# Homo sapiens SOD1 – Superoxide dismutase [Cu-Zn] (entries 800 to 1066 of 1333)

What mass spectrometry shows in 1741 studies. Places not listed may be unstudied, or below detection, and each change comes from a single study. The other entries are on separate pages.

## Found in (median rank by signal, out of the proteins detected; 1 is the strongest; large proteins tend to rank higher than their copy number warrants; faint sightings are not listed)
* CD4+ CAR-T cells  #1200 of 5100 (1 study)
* proximal tubular epithelial cells  #1400 of 6400 (1 study)
* colon goblet cells  #1400 of 6800 (1 study)
* lateral ganglionic eminence  #480 of 770 (1 study)
* OCI-Ly1 cells  #1500 of 7900 (1 study)
* BT40 cells  #1200 of 4600 (1 study)
* midbrain organoids  #1200 of 4400 (2 studies, 940 to 1400)
* cardiac microtissue  #1000 of 3300 (1 study)
* NCI-H23 cells  #1300 of 5400 (2 studies, 810 to 1800)
* WPMY-1 cells  #980 of 3100 (1 study)
* meningioma  #580 of 1100 (3 studies, 150 to 1200)
* transplanted colon organoids  #1200 of 4700 (1 study)
* DU145 cells  #1400 of 6200 (2 studies, 150 to 2600)
* mammary gland  #550 of 950 (1 study)
* small airway  #920 of 2600 (1 study)
* CuFi-5 cells  #1100 of 3700 (1 study)
* mammary xenograft tumor (Homo sapiens with Mus musculus)  #1600 of 8100 (1 study)
* kidney tubules  #1300 of 5000 (1 study)
* lymphoma cell lines  #1700 of 9100 (1 study)
* RH36 cells  #1200 of 4300 (1 study)
* myospheres  #910 of 2500 (1 study)
* epidermal keratinocytes  #1000 of 2900 (3 studies, 130 to 1800)
* trophectoderm stem cells  #1000 of 3000 (1 study)
* wound fluid  #510 of 750 (1 study)
* PSN1 cells  #1800 of 8900 (1 study)
* myotubes  #1100 of 3700 (2 studies, 370 to 1900)
* placental villi (Homo sapiens with Zika virus)  #1100 of 3200 (1 study)
* HepaRG cells  #890 of 2200 (3 studies, 170 to 1300)
* OCI cells  #1000 of 2900 (1 study)
* MelJuSo cells  #1400 of 5000 (2 studies, 940 to 1800)
* pancreatic ductal adenocarcinoma cells  #720 of 1400 (1 study)
* ABC-1 cells  #1100 of 3300 (1 study)
* sensorimotor cortex  #1100 of 3200 (1 study)
* ReN-derived astrocytes  #930 of 2300 (1 study)
* macrophages  #1200 of 3600 (2 studies, 750 to 1600)
* endothelial cells  #1300 of 4300 (1 study)
* kidney tubulointerstitium  #1600 of 6800 (1 study)
* renal proximal tubular epithelial cells (Homo sapiens with BK polyomavirus)  #1700 of 7500 (1 study)
* bone marrow stromal stem cells  #1200 of 3700 (1 study)
* renal proximal tubular epithelial cells  #1700 of 7500 (1 study)
* breast cell lines  #960 of 2300 (1 study)
* MFM223 and MDA-MB-231 cells  #1700 of 6900 (1 study)
* middle temporal gyrus  #1100 of 3200 (1 study)
* neutrophils  #1100 of 2900 (5 studies, 150 to 1300)
* OV231 cells  #1700 of 7200 (1 study)
* intermediate monocytes  #1300 of 4100 (1 study)
* placenta barrier model  #1700 of 7000 (1 study)
* BJ fibroblasts  #1000 of 2500 (1 study)
* gastric tumor tissue immune cells  #850 of 1600 (1 study)
* alveoli  #790 of 1400 (1 study)
* craniopharyngioma  #1300 of 3600 (1 study)
* BT-474 cells  #1600 of 5800 (4 studies, 110 to 3300)
* oral squamous cell carcinoma tissue  #880 of 1700 (1 study)
* glioblastoma tumor  #1200 of 3100 (1 study)
* TEX cells  #1800 of 6800 (1 study)
* placental villi  #1300 of 3200 (1 study)
* RERF-LC-KJ cells  #1300 of 3300 (1 study)
* adipose-derived stem cells  #1300 of 3100 (1 study)
* monocytes (Homo sapiens with Zika virus)  #1200 of 2800 (1 study)
* HCA2 fibroblasts  #1000 of 2000 (1 study)
* D283 Med cells  #2300 of 9600 (1 study)
* MDA-MB-436 cells  #950 of 1600 (1 study)
* lymphoblastoid cells  #1400 of 3600 (2 studies, 860 to 2000)
* pancreatic tumor epithelium  #1300 of 3200 (1 study)
* iPSC-derived midbrain progenitor cells  #2000 of 6700 (1 study)
* SU.86.86 cells  #2200 of 7900 (1 study)
* bladder cancer cell lines  #1700 of 4900 (1 study)
* dental plaque (microbial community with Homo sapiens)  #1300 of 2500 (1 study)
* epithelium overlying fibroblastic foci  #1300 of 2500 (1 study)
* urothelial cells  #2200 of 7500 (1 study)
* urothelial cells (Homo sapiens with BK polyomavirus)  #2300 of 7500 (1 study)
* gastric tumor tissue  #1000 of 1500 (1 study)
* SF188 cells  #1400 of 2800 (1 study)
* KM12 cells  #2000 of 5500 (2 studies, 1700 to 2300)
* PEO1 cells  #2200 of 6300 (1 study)
* HCCLM3 cells  #2100 of 5800 (1 study)
* osteoblasts  #2300 of 7100 (1 study)
* HFFF-TERT fibroblasts (Homo sapiens with human cytomegalovirus)  #2100 of 5800 (1 study)
* trophectoderm-like cells  #2600 of 8600 (1 study)
* urothelial tumor cells  #1700 of 3700 (1 study)
* pancreatic tumor stroma  #1200 of 1900 (1 study)
* Ishikawa cells  #2100 of 5400 (2 studies, 100 to 4100)
* pheochromocytoma cells  #1700 of 3600 (1 study)
* 3D bone model  #1700 of 3300 (1 study)
* osteosarcoma cells  #2500 of 7100 (1 study)
* SCC-25 cells  #1700 of 3300 (1 study)
* urothelial tumoroids  #1900 of 3800 (1 study)
* low-density neutrophils  #1800 of 3200 (1 study)
* HSC-6 cells  #1800 of 3200 (1 study)
* RD cells (Homo sapiens with Enterovirus A71)  #1600 of 2600 (1 study)
* giant cell tumor of bone cells  #2800 of 7000 (1 study)
* N/TERT-1 keratinocytes  #2900 of 6900 (1 study)
* Purkinje cells  #2200 of 3400 (1 study)
* 451Lu cells  #2500 of 4000 (1 study)
* temporal cortex  #3000 of 5300 (1 study)
* HFF cells infected with parasites (Toxoplasma gondii with Homo sapiens)  #2800 of 4000 (1 study)
* TIG-3 cells  #3800 of 6700 (1 study)
* LM2 cells  #4000 of 7400 (1 study)
* SW1463 cells  #4600 of 8600 (1 study)
* cultured breast cell line  #4300 of 6900 (1 study)

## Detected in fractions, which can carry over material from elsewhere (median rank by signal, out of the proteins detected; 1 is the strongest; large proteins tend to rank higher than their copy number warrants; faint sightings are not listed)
* liver, S9 fraction  #8 of 850 (1 study)
* Expi293F cells, extracellular vesicles  #16 of 2900 (1 study)
* frontal cortex, aggregate-depleted supernatant  #20 of 1500 (1 study)
* MDS-L cells, nucleus  #26 of 2400 (1 study)
* MCF-7 cells, culture medium  #14 of 580 (1 study)
* K562 cells, lysosomes  #43 of 3700 (1 study)
* HEK293F cells, cytosol  #43 of 2900 (1 study)
* hippocampus, lysis buffer extract  #56 of 4300 (1 study)
* liver, RIPA-soluble fraction  #43 of 2200 (1 study)
* MIA PaCa-2 cells, culture medium  #50 of 2600 (2 studies, 44 to 55)
* apoptotic bodies, extracellular vesicles  #50 of 2200 (1 study)
* pancreatic ductal adenocarcinoma cells, secretome  #59 of 3100 (1 study)
* MEG-01 cells, secretome  #52 of 2300 (1 study)
* breast cancer cell lines, culture medium  #43 of 1500 (1 study)
* A549 cells, late endosomes (Homo sapiens with Influenza A virus)  #96 of 7200 (1 study)
* tumoroids, culture medium  #32 of 760 (1 study)
* SW480 cells, culture medium  #72 of 3700 (2 studies, 25 to 120)
* THP-1 cells, culture medium  #53 of 2000 (1 study)
* HepG2 cells, culture medium  #42 of 1100 (1 study)
* colorectal cancer cell lines, culture medium  #80 of 4100 (1 study)
* engineered vascular tissue, soluble extract  #120 of 8100 (1 study)
* pancreatic cells, culture medium  #26 of 370 (1 study)
* neuroblastoma tumoroids, culture medium  #49 of 1200 (1 study)
* hippocampus, RIPA buffer extract  #92 of 4200 (1 study)
* frontal cortex, high-speed pellet  #48 of 1100 (1 study)
* seminal plasma, extracellular vesicles  #69 of 2200 (1 study)
* RPE1 cells, DNA-protein cross-links  #69 of 2200 (1 study)
* aqueous humor, depleted of abundant proteins  #37 of 530 (1 study)
* iPSC-derived motor neurons, synaptosomes  #94 of 3300 (1 study)
* retina, lysis buffer extract  #110 of 4400 (1 study)
* brain, total lysate  #57 of 1100 (1 study)
* HaCaT cells, culture medium  #64 of 1300 (1 study)
* amniotic epithelial cells, culture medium  #55 of 890 (1 study)
* brain microvascular endothelial cells, culture medium  #78 of 1700 (1 study)
* HEK293F cells, cytoplasm  #140 of 5700 (1 study)
* MHCC97L cells, culture medium  #63 of 1100 (1 study)
* THP-1 macrophages, culture medium  #70 of 1200 (2 studies, 34 to 110)
* nasal epithelial cells, mucus  #130 of 4000 (1 study)
* LS1034 cells, culture medium  #160 of 5700 (1 study)
* NGP cells, plasma membrane  #160 of 5500 (1 study)
* KM12L4a cells, culture medium  #120 of 2700 (1 study)
* HEK293 cells, cytosol  #110 of 2200 (2 studies, 98 to 120)
* K562 cells, NP-40-soluble fraction  #170 of 5400 (1 study)
* substantia nigra, neuromelanin granules  #100 of 1800 (1 study)
* amniotic mesenchymal stem cells, culture medium  #75 of 970 (1 study)
* HD-MB03 cells, nucleus  #110 of 2200 (1 study)
* fibroblasts, culture medium  #89 of 1300 (1 study)
* colorectal cancer organoids, culture medium  #150 of 3700 (1 study)
* brain, extracellular matrix  #89 of 1200 (1 study)
* liver, RIPA-insoluble fraction  #100 of 1600 (1 study)
* cerebrospinal fluid, depleted of abundant proteins  #72 of 750 (3 studies, 56 to 100)
* HCT116 cells, culture medium  #130 of 2400 (2 studies, 110 to 150)
* Man-13 embryonic stem cells, culture medium  #130 of 2300 (1 study)
* frontal cortex, sarkosyl-insoluble fraction  #100 of 1400 (2 studies, 92 to 110)
* HS-5 cells, culture medium  #120 of 1900 (1 study)
* RKO cells, culture medium  #130 of 2200 (1 study)
* lung cancer cell lines, culture medium  #180 of 4100 (1 study)
* SiHa cells, cytoplasm  #130 of 2200 (1 study)
* bronchial epithelial cells, mucus  #180 of 4000 (1 study)
* myotubes, culture medium  #140 of 2500 (1 study)
* MCF10A cells, extracellular vesicles  #95 of 1000 (1 study)
* circulating angiogenic cells, culture medium  #99 of 1100 (1 study)
* hBMSC-TERT cells, culture medium  #40 of 180 (1 study)
* platelets, extracellular vesicles  #55 of 340 (1 study)
* liver, microsomes  #190 of 3800 (1 study)
* HCT116 cells, membranes  #190 of 3800 (1 study)
* brain white matter, myelin  #210 of 4600 (1 study)
* liver, low-speed pellet  #190 of 3600 (1 study)
* platelets, secretome  #140 of 1900 (1 study)
* NB-EBC1 cells, plasma membrane  #230 of 5000 (1 study)
* HEK293 cells, culture medium  #140 of 1900 (2 studies, 68 to 220)
* Jurkat cells, extracellular vesicles  #220 of 4600 (1 study)
* cancer-associated fibroblasts, culture medium  #210 of 4100 (1 study)
* retina, RIPA buffer extract  #240 of 4600 (1 study)
* NBL-S cells, plasma membrane  #250 of 4800 (1 study)
* lung microvascular endothelial cells, culture medium  #62 of 300 (1 study)
* foreskin fibroblasts, cytoplasm  #280 of 5900 (1 study)
* 1411H cells, culture medium  #120 of 990 (1 study)
* glioblastoma cells, culture medium  #180 of 2300 (2 studies, 39 to 320)
* iPSC-derived astrocytes, extracellular vesicles  #220 of 3600 (1 study)
* mesenchymal stem cells, culture medium  #110 of 950 (1 study)
* A549 cells, culture medium  #200 of 2900 (2 studies)
* neutrophils, neutrophil extracellular traps  #96 of 640 (1 study)
* PANC-1 cells, culture medium  #180 of 2200 (2 studies, 130 to 230)
* A549 cells, cytosol  #57 of 210 (1 study)
* appendix, lysosome-enriched fraction  #180 of 2100 (1 study)
* mesenchymal stromal cells, extracellular vesicles  #190 of 2200 (1 study)
* MIA PaCa-2 cells, soluble fraction  #180 of 2000 (1 study)
* iPSC-derived astrocytes, extracellular vesicles (Homo sapiens with JC polyomavirus)  #250 of 3600 (1 study)
* A549 cells, cytosol (Homo sapiens with Influenza A virus)  #64 of 240 (1 study)
* substantia nigra pars compacta, neuromelanin granules  #140 of 1200 (1 study)
* neuroblastoma xenograft, plasma membrane  #280 of 4300 (1 study)
* amniotic fluid, depleted of abundant proteins (Homo sapiens with Human cytomegalovirus)  #130 of 960 (1 study)
* adipocytes, culture medium  #170 of 1600 (1 study)
* OMM2.5 cells, extracellular vesicles  #170 of 1600 (1 study)
* spinal cord, synaptoneurosomes  #330 of 5500 (1 study)
* bone marrow mesenchymal stem cells, culture medium  #130 of 870 (1 study)
* cerebral cortex, synaptoneurosomes  #330 of 5400 (1 study)
* dental pulp stem cells, culture medium  #220 of 2300 (1 study)
* white matter, extracellular vesicles  #270 of 3500 (1 study)
* placenta, culture medium  #100 of 490 (1 study)
* brain, sarkosyl-insoluble fraction  #230 of 2500 (1 study)
* wastewater, soluble fraction (Homo sapiens with Sus scrofa with Gallus gallus with Bos taurus with Rattus norvegicus with Mus musculus)  #110 of 620 (1 study)
* SK-N-BE(2)-C cells, plasma membrane  #320 of 4900 (1 study)
* bone marrow mesenchymal stromal cells, culture medium  #200 of 1900 (1 study)
* fibroblasts, cytosol  #360 of 6100 (1 study)
* leukocyte- and platelet-rich fibrin, culture medium  #140 of 900 (1 study)
* pancreatic stellate cells, culture medium  #220 of 2100 (1 study)
* primary hepatocytes, culture medium  #140 of 870 (1 study)
* K562 cells, lysosomal insoluble fraction  #290 of 3600 (1 study)
* aorta, whole extract  #170 of 1200 (1 study)
* HEK293T cells, mitochondria  #260 of 2800 (1 study)
* bronchoalveolar lavage fluid, depleted of abundant proteins  #140 of 720 (1 study)
* cerebrospinal fluid, extracellular vesicles  #180 of 1300 (1 study)
* LoVo cells, culture medium  #230 of 2100 (1 study)
* fibroblasts, cytosol (Homo sapiens with Murine respirovirus)  #390 of 5900 (1 study)
* prefrontal cortex, small extracellular vesicles  #110 of 440 (1 study)
* C-33 A cells, cytoplasm  #250 of 2300 (1 study)
* U937 cells, culture medium  #240 of 2100 (1 study)
* LN-308 cells, culture medium  #170 of 1100 (1 study)
* articular cartilage explants, culture medium  #120 of 460 (1 study)
* prefrontal cortex, large extracellular vesicles  #140 of 620 (1 study)
* AsPC-1 cells, culture medium  #200 of 1300 (1 study)
* HNSCC cell lines, culture medium  #300 of 3000 (1 study)
* A549 cells, early endosomes (Homo sapiens with Influenza A virus)  #490 of 7400 (1 study)
* HEK293F cells, sucrose cushion pellet  #260 of 2000 (1 study)
* urine, extracellular vesicles  #190 of 1100 (5 studies, 110 to 490)
* SH-SY5Y cells, plasma membrane  #390 of 4600 (1 study)
* pancreatic cancer cell lines, culture medium  #310 of 2900 (2 studies, 200 to 420)
* stem cells from human exfoliated deciduous teeth, culture medium  #270 of 2100 (1 study)
* KU812 cells, RNA-binding proteome  #220 of 1400 (1 study)
* keratinocytes, culture medium  #220 of 1400 (2 studies, 160 to 280)
* ASC52telo cells, extracellular vesicles  #360 of 3700 (1 study)
* iPSC-derived astrocytes, culture medium  #340 of 3100 (1 study)
* blood, depleted of abundant proteins  #160 of 710 (1 study)
* spinal cord, insoluble fraction  #160 of 690 (1 study)
* vascular smooth muscle cells, extracellular vesicles  #390 of 3900 (1 study)
* cingulate gyrus, sarkosyl-insoluble fraction  #210 of 1100 (1 study)
* NLF cells, plasma membrane  #410 of 4300 (1 study)
* kidney organoids, cellular fraction  #400 of 4100 (1 study)
* hemodialysis filter membrane eluate, eluate  #200 of 1000 (1 study)
* blood plasma, extracellular vesicles  #240 of 1500 (3 studies, 210 to 840)
* HEK293F cells, microsomes  #380 of 3500 (1 study)
* AGS cells, extracellular vesicles  #250 of 1400 (1 study)
* pancreatic cancer cells, culture medium  #240 of 1300 (1 study)
* induced pluripotent stem cells, culture medium  #260 of 1600 (1 study)
* HEK293 cells, extracellular vesicles  #190 of 770 (1 study)
* fibroblasts, mitochondria-enriched membranes  #380 of 3100 (1 study)
* HT-29 cells, culture medium  #320 of 2200 (1 study)
* MDA-MB-231 cells, membranes  #460 of 4300 (1 study)
* COLO 205 cells, culture medium  #330 of 2200 (1 study)
* IMR-5 cells, plasma membrane  #480 of 4500 (1 study)
* stomach, ultrafiltrate below 10 kDa  #290 of 1700 (1 study)
* monocyte-derived macrophages, culture medium  #220 of 930 (1 study)
* prostate cancer cells, culture medium  #430 of 3600 (2 studies, 190 to 680)
* PC-3 cells, extracellular vesicles  #370 of 2300 (2 studies, 240 to 500)
* neutrophils, cytosol  #300 of 1500 (1 study)
* U2OS cells, mitochondrial membranes  #470 of 3600 (1 study)
* 3D bone model, culture medium  #380 of 2300 (1 study)
* A431 cells, culture medium  #270 of 1100 (1 study)
* umbilical vein endothelial cells, mitochondria (Homo sapiens with Acinetobacter baumannii)  #400 of 2600 (1 study)
* BJ fibroblasts, protein aggregates  #310 of 1500 (1 study)
* pancreatic cancer stem cells, culture medium  #300 of 1400 (1 study)
* ARPE-19 cells, extracellular vesicles  #340 of 1700 (1 study)
* lung, insoluble fraction  #300 of 1400 (1 study)
* HPDE cells, culture medium  #360 of 2000 (1 study)
* cerebral cortex, synaptosomes  #240 of 840 (1 study)